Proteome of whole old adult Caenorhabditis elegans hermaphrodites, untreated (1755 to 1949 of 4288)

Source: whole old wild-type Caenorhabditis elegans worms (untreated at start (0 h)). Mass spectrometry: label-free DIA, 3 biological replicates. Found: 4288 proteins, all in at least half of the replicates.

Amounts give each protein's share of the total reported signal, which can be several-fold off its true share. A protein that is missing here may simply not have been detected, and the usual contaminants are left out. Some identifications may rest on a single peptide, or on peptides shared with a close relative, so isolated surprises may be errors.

Rank	Gene	Protein id	Protein	Abundance (ppm)
1755	dpf-3	H2KZK7	Dipeptidyl Peptidase Four (IV) family	55
1756	hcf-1	G5EC23	Host cell factor homolog hcf-1	55
1757	pph-4.1	Q9XW79	Serine/threonine-protein phosphatase 4 catalytic subunit 1	55
1758	pole-3	Q22798	DNA polymerase epsilon subunit 3	55
1759	sptl-1	P91079	Serine palmitoyltransferase 1	55
1760	nspg-14	Q95Y29	DUF19 domain-containing protein	55
1761	CELE_F42G10.1	Q09393	Peptidase_M13 domain-containing protein	55
1762	CELE_ZK546.2	Q23526	Disease resistance R13L4/SHOC-2-like LRR domain-containing protein	55
1763	misc-1	P90992	Mitochondrial 2-oxoglutarate/malate carrier protein	55
1764	csn-3	Q9N425	COP9 signalosome complex subunit 3	55
1765	air-1	G5EDL3	Aurora kinase	55
1766	CELE_T20G5.9	Q22615	Partner of Y14 and mago	55
1767	vps-35	Q21053	Vacuolar protein sorting-associated protein 35	55
1768	glh-4	O76743	ATP-dependent RNA helicase glh-4	55
1769	Y43F8C.13	Q9XWN7	Nucleoside hydrolase	55
1770	lin-40	O61907	DIOX_N domain-containing protein	55
1771	clu-1	P34466	Clustered mitochondria protein homolog	55
1772	manf-1	Q9N3B0	Mesencephalic astrocyte-derived neurotrophic factor homolog	55
1773	sel-9	O17528	Suppressor/enhancer of lin-12 protein 9	54
1774	ugt-62	Q21603	UDP-glucuronosyltransferase	54
1775	hsb-1	Q9U3B7	Heat shock factor-binding protein 1	54
1776	rnp-1	Q10667	RNA-binding protein rnp-1	54
1777	ppgn-1	G5EDB6	AAA+ ATPase domain-containing protein	54
1778	dad-1	P52872	Dolichyl-diphosphooligosaccharide--protein glycosyltransferase subunit dad-1	54
1779	ndub-5	H2KYV1	NADH dehydrogenase [ubiquinone] 1 beta subcomplex subunit 5, mitochondrial	54
1780	csn-5	P91001	COP9 signalosome complex subunit 5	54
1781	CELE_F17A9.4	O16214	NADH:flavin oxidoreductase/NADH oxidase N-terminal domain-containing protein	54
1782	prp-6	Q9GRZ2	Pre-mRNA-processing factor 6	54
1783	CELE_K04G2.9	Q21228	MARVEL domain-containing protein	54
1784	C10C5.4	Q17899	N-acyl-aliphatic-L-amino acid amidohydrolase	54
1785	CELE_ZK813.2	Q23605	Neuropeptide-Like Protein	54
1786	lpd-9	Q22641	LiPid Depleted	54
1787	ddi-1	Q17569	Protein DDI1 homolog 1	54
1788	CELE_F35E12.10	O02362	CUB-like domain-containing protein	54
1789	klo-1	Q18758	Glycoside hydrolase family 1 protein	54
1790	nep-22	Q22763	Neprilysin	54
1791	C16C10.4	Q09250	Probable histone deacetylase complex subunit SAP18	54
1792	skr-4	Q9U1Y9	Skp1-related protein	54
1793	abts-1	B3WFV9	Anion exchange protein	54
1794	unc-115	Q19240	Actin-binding lim zn-finger protein limatin involved in axon guidance	54
1795	unc-37	O02482	Transcription factor unc-37	53
1796	elc-1	Q9BKS1	Elongin-C	53
1797	gsp-1	Q27497	Serine/threonine-protein phosphatase PP1-alpha	53
1798	npp-11	O01576	Nsp1_C domain-containing protein	53
1799	ccar-1	A0A0S4XR43	SAP domain-containing ribonucleoprotein	53
1800	clec-80	Q95XX5	C-type lectin domain-containing protein	53
1801	ent-2	Q93871	Equilibrative nucleoside transporter 3	53
1802	cec-1	P34618	Chromo domain-containing protein cec-1	53
1803	CELE_F56A8.3	Q95ZS5	Disease resistance R13L4/SHOC-2-like LRR domain-containing protein	53
1804	mlc-7	Q69Z12	EF-hand domain-containing protein	53
1805	F10D7.3	Q19297	Uncharacterized monothiol glutaredoxin F10D7.3	53
1806	ani-1	Q9XTT4	Anillin-like protein 1	53
1807	CELE_F43C9.2	Q20358	EF-hand domain-containing protein	53
1808	col-20	P91249	Nematode cuticle collagen N-terminal domain-containing protein	53
1809	mec-7	P12456	Tubulin beta-1 chain	53
1810	T27F2.1	Q22836	Uncharacterized protein T27F2.1	53
1811	CELE_T21B6.3	Q22631	Apple domain-containing protein	53
1812	C14B9.2	P34329	Probable protein disulfide-isomerase A4	53
1813	ifd-2	Q19782	Intermediate filament protein ifd-2	52
1814	C07H6.2	Q95YE7	E3 ubiquitin-protein ligase PPP1R11	52
1815	C39H7.4	Q18550	MARVEL domain-containing protein	52
1816	mex-1	G5ECB9	C3H1-type domain-containing protein	52
1817	ugt-60	P34317	Putative UDP-glucuronosyltransferase ugt-60	52
1818	tbca-1	Q95XR1	Tubulin-specific chaperone A	52
1819	CELE_F19F10.3	O01516	DUF4440 domain-containing protein	52
1820	snr-4	Q18786	Probable small nuclear ribonucleoprotein Sm D2	52
1821	txdc-17	Q9BL27	Thioredoxin domain-containing protein 17	52
1822	lcmt-1	P46554	Leucine carboxyl methyltransferase 1	52
1823	CELE_F10E9.12	Q95QL4	DUF7107 domain-containing protein	52
1824	acl-2	Q22267	Putative 1-acyl-sn-glycerol-3-phosphate acyltransferase acl-2	52
1825	pyk-2	D3YT36	Pyruvate kinase	52
1826	mtrr-1	Q17574	Methionine synthase reductase	52
1827	art-1	Q9N5Y2	Probable very-long-chain enoyl-CoA reductase art-1	52
1828	pfd-1	Q17827	Probable prefoldin subunit 1	52
1829	cks-1	Q17868	Cyclin-dependent kinases regulatory subunit	52
1830	pxl-1	Q09476	Paxillin homolog 1	52
1831	CELE_F40G9.17	C0Z1Y9	26S proteasome non-ATPase regulatory subunit 10	52
1832	ccdc-47	Q23382	PAT complex subunit CCDC47	52
1833	ivns-1	Q21854	BTB domain-containing protein	52
1834	pabp-2	Q93233	RRM domain-containing protein	52
1835	kin-1	P21137	cAMP-dependent protein kinase catalytic subunit	52
1836	acs-17	Q18660	long-chain-fatty-acid--CoA ligase	52
1837	ndrr-1	Q9U283	Protein NDRG3	52
1838	raga-1	Q22743	GTP-binding protein	52
1839	cul-1	Q17389	Cullin-1	52
1840	CELE_F07F6.8	Q8WQF7	Apolipoprotein L3-like	51
1841	gst-6	P91252	Probable glutathione S-transferase 6	51
1842	mdt-9	Q0KHC0	Guanine nucleotide exchange factor MSS4	51
1843	arx-3	Q9U1R7	Actin-related protein 2/3 complex subunit	51
1844	ttll-12	Q09512	Tubulin--tyrosine ligase-like protein 12	51
1845	D2005.3	Q93408	Uncharacterized protein D2005.3	51
1846	CELE_W04C9.2	Q9TZE0	MICOS complex subunit MIC13	51
1847	CELE_F21D5.7	G5EE80	Signal recognition particle 54 kDa protein	51
1848	ced-10	Q03206	Ras-related protein ced-10	51
1849	rhi-1	Q20496	Probable rho GDP-dissociation inhibitor	51
1850	trx-2	Q17424	Probable thioredoxin-2	51
1851	CELE_F52C12.2	Q95X18	18S rRNA aminocarboxypropyltransferase	51
1852	tsg-101	O76258	Tumor susceptibility gene 101 protein	51
1853	emb-8	Q09590	NADPH--cytochrome P450 reductase	51
1854	nck-1	Q95PW9	NCK (Non-Catalytic region of tyrosine Kinase) adaptor protein family	51
1855	arl-1	Q20758	ADP-ribosylation factor-like protein 1	51
1856	ndub-6	Q23597	NADH dehydrogenase [ubiquinone] 1 beta subcomplex subunit 6	51
1857	acs-1	Q5TKA4	Medium-chain acyl-CoA ligase ACSF2, mitochondrial	51
1858	gss-1	Q21549	Glutathione synthetase	51
1859	CELE_Y7A5A.1	Q9XVZ2	Delta(24)-sterol reductase	51
1860	srlf-30	Q23545	SXP/RAL-2 family protein Ani s 5-like cation-binding domain-containing protein	51
1861	CELE_T12B3.3	Q9UAW8	GP-PDE domain-containing protein	50
1862	natc-1	O17003	Protein MAK10 homolog	50
1863	mrpl-12	O18180	Mitochondrial Ribosomal Protein, Large	50
1864	CELE_Y41C4A.11	Q9XWU3	LITAF domain-containing protein	50
1865	sao-1	C6KRN1	Suppressor of aph-1	50
1866	nspg-9	O17954	DUF19 domain-containing protein	50
1867	CELE_F32A11.1	O62198	Mitochondrial import inner membrane translocase subunit Tim21	50
1868	ajm-1	A0A1C3NSL9	Apical junction molecule ajm-1	50
1869	csn-2	O01422	COP9 signalosome complex subunit 2	50
1870	C08B11.9	Q09227	Uncharacterized protein C08B11.9	50
1871	pyr-1	Q18990	Multifunctional protein pyr-1	50
1872	F44E2.6	P34436	Probable methionine-R-sulfoxide reductase B	50
1873	rae-1	Q93454	mRNA export factor rae-1	50
1874	pbrm-1	G5EEY5	Bromo domain-containing protein	50
1875	oma-1	G5EC86	CCCH-type zinc finger protein oma-1	50
1876	syx-7	O62236	t-SNARE coiled-coil homology domain-containing protein	50
1877	skr-2	G5EDD8	Skp1-related protein	50
1878	CELE_M106.3	Q0G839	Prostaglandin reductase 2	49
1879	CELE_M142.5	Q21541	AD domain-containing protein	49
1880	fut-3	G5EFP5	Alpha-(1,3)-fucosyltransferase fut-3	49
1881	CELE_T04F8.8	Q22168	Translation initiation factor IF-2	49
1882	efhd-1	Q9U2A6	EF-hand domain-containing protein	49
1883	ttr-54	Q22499	Transthyretin-like family protein	49
1884	mrpl-41	P90993	Large ribosomal subunit protein mL41	49
1885	D1044.6	P41954	Uncharacterized protein D1044.6	49
1886	glb-1	P30627	Globin-like protein	49
1887	spi-2	O16488	TIL domain-containing protein	49
1888	CELE_Y18D10A.11	Q9XW20	Dynein regulatory complex subunit 4	49
1889	sph-1	O44511	MARVEL domain-containing protein	49
1890	cpr-9	Q20950	Peptidase C1A papain C-terminal domain-containing protein	49
1891	tnt-4	K8ERV5	Troponin T, skeletal muscle	49
1892	acs-19	Q18496	Acetyl-coenzyme A synthetase	49
1893	CELE_Y11D7A.10	H8ESE9	Transposase	49
1894	C39E9.8	B3GWC9	DUF19 domain-containing protein	49
1895	ugt-46	Q10941	Putative UDP-glucuronosyltransferase ugt-46	49
1896	CELE_T05A7.1	Q22207	Uncharacterized protein	49
1897	emc-5	E1B6R8	Membrane magnesium transporter	48
1898	vps-60	O16458	Charged multivesicular body protein 5	48
1899	acdh-13	H2KYN3	Acyl-CoA dehydrogenase family member 9, mitochondrial	48
1900	exc-4	Q8WQA4	Chloride intracellular channel exc-4	48
1901	ddo-2	Q19564	D-aspartate oxidase 2	48
1902	CELE_W03F8.4	O44566	EKC/KEOPS complex subunit TPRKB	48
1903	CELE_ZK909.3	O18307	Guanosine-3',5'-bis(diphosphate) 3'-pyrophosphohydrolase MESH1	48
1904	CELE_Y39B6A.1	Q9NES7	Histidine-rich glycoprotein-like	48
1905	tag-335	A3QMC8	Mannose-1-phosphate guanylyltransferase catalytic subunit beta	48
1906	F22B5.10	Q19714	Calcium load-activated calcium channel homolog	48
1907	nfu-1	Q21915	NFU1 iron-sulfur cluster scaffold homolog, mitochondrial	48
1908	rnp-5	Q21155	RRM domain-containing protein	48
1909	ptpn-22	Q95Y26	Protein-tyrosine-phosphatase	48
1910	orc-4	Q9XX16	ORC (Origin Recognition Complex) subunit	48
1911	R04B3.2	Q21697	Putative N(4)-(beta-N-acetylglucosaminyl)-L-asparaginase	48
1912	allo-1	Q9U389	Allophagy receptor allo-1	48
1913	rsp-5	Q10021	Probable splicing factor, arginine/serine-rich 5	48
1914	ugt-19	Q9TYY5	glucuronosyltransferase	48
1915	chil-10	Q18607	GH18 domain-containing protein	48
1916	CELE_K11H12.8	P91373	Growth hormone-inducible transmembrane protein	48
1917	trap-3	Q95XS1	Translocon-associated protein subunit gamma	48
1918	CELE_F30A10.13	Q2XMZ1	Saposin B-type domain-containing protein	47
1919	rskn-2	Q18846	Putative ribosomal protein S6 kinase alpha-2	47
1920	nspg-7.1	O01254	DUF19 domain-containing protein	47
1921	ppfr-2	P91198	Protein Phosphatase Four Regulatory subunit	47
1922	dhs-14	Q9N5G3	DeHydrogenases, Short chain	47
1923	CELE_F28H1.4	P83386	MARVEL domain-containing protein	47
1924	hum-8	H2L0I7	Myosin motor domain-containing protein	47
1925	C52B9.4	Q22938	GOST seven transmembrane domain-containing protein	47
1926	srp-6	G5EFH4	Serine or cysteine protease inhibitor	47
1927	gpa-12	Q19572	Guanine nucleotide-binding protein alpha-12 subunit	47
1928	acs-14	Q19339	4-coumarate--CoA ligase	47
1929	CELE_Y14H12B.1	G4SJZ3	DUF659 domain-containing protein	47
1930	mpst-1	O17730	Putative thiosulfate sulfurtransferase mpst-1	47
1931	sart-3	Q17430	Spliceosome associated factor 3, U4/U6 recycling protein	47
1932	fnta-1	O44501	Protein farnesyltransferase/geranylgeranyltransferase type-1 subunit alpha	47
1933	ppw-2	Q9N585	Piwi domain-containing protein	47
1934	nuo-6	Q23098	NADH dehydrogenase [ubiquinone] 1 beta subcomplex subunit 4	47
1935	ran-2	P34342	Ran GTPase-activating protein 2	46
1936	K02D10.4	P34495	Uncharacterized protein K02D10.4	46
1937	cyp-31a2	G5EGT6	CYtochrome P450 family	46
1938	lgc-32	Q22588	Neurotransmitter-gated ion-channel ligand-binding domain-containing protein	46
1939	ain-1	Q17740	ALG-1 INteracting protein	46
1940	CELE_F59A2.5	Q21019	L antigen family member 3	46
1941	dnj-23	Q22751	J domain-containing protein	46
1942	CELE_Y75B8A.19	Q9XW67	RING-type E3 ubiquitin transferase	46
1943	C08F8.9	Q7YX96	Uncharacterized protein	46
1944	ddx-15	Q20875	Pre-mRNA-splicing factor ATP-dependent RNA helicase ddx-15	46
1945	sftb-1	G5EEQ8	Splicing factor 3B subunit 1 domain-containing protein	46
1946	nlp-24	Q20011	Neuropeptide-Like Protein	46
1947	emb-5	P34703	Suppressor of Ty 6 homolog	46
1948	CELE_F19B6.1	H2L2A8	Uridine kinase	46
1949	CELE_F44E7.9	O16254	Rab5-interacting protein	46